Mus musculus 3 beta-hydroxysteroid dehydrogenase/Delta 5-->4-isomerase type 6 (Hsd3b6) [O35469]

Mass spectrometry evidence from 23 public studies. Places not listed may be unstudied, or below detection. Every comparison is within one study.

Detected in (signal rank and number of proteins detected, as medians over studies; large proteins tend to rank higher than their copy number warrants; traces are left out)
- testis  no. 1100 of 6600 (6 studies, 500 to 3100)
- kidney  no. 2500 of 6700 (6 studies, 650 to 4000)
- Y1 cells  no. 2100 of 3400 (1 study)
- paw skin  no. 3500 of 6900 (2 studies, 2800 to 4200)

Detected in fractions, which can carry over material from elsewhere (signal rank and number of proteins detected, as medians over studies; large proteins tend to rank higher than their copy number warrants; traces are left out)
- placenta, extracellular vesicles  no. 26 of 1200 (1 study)
- testis, extracellular vesicles  no. 130 of 500 (1 study)
- liver, membranes  no. 360 of 2400 (1 study)
- cortical neurons, membranes  no. 350 of 2100 (1 study)
- liver, nuclear extract  no. 780 of 6500 (1 study)

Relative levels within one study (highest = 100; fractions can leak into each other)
- liver 100, kidney 48, brain 3

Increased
- kidney of C57BL/6J mice; 4 weeks vs 1 week of age: 2.4× (n=10)
- cultured NG2-positive pericytes from mouse skin; siRNA knockdown vs negative control siRNA: 9.8× (n=3)
- testes of adult mice; Mov10l1 conditional knockout vs littermate control: 1.7× (n=5)

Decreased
- back skin of adult mice; imiquimod with vehicle gel vs vehicle gel only: 4.1× (n=6)

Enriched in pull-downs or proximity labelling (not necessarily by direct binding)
- pull-downs with avidin beads from mouse liver lysate; RACK2 pull-down vs beads without RACK2: 14× (n=2)
- pull-downs with avidin beads from mouse liver lysate; RACK2 pull-down vs beads without RACK2, both with 10 uM KIKIC peptide: 2.5× (n=2)

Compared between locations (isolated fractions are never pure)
- Mus musculus; kidney vs brain: 14× higher (n=2)
- Mus musculus nuclear extract; kidney vs liver, ZT4: 5.8× lower (n=3)
- Mus musculus nuclear extract; kidney vs liver, ZT7: 5.2× lower (n=3)
- Mus musculus; liver vs brain: 29× higher (n=2)
- Mus musculus nuclear extract; lung vs liver, ZT7: 8.2× lower (n=3)